## TUBG1, Tubulin gamma chain in Equus caballus

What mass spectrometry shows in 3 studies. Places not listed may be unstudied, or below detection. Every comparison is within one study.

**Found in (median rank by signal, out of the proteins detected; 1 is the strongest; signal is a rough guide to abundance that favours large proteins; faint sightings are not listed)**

• endometrium  #1300 of 2000 (1 study)
• left ventricle  #2200 of 4500 (1 study)
• right ventricle  #2300 of 4600 (1 study)
• right atrium  #2400 of 4800 (1 study)
• left atrium  #2500 of 4500 (1 study)
• myofibroblasts  #2200 of 3200 (1 study)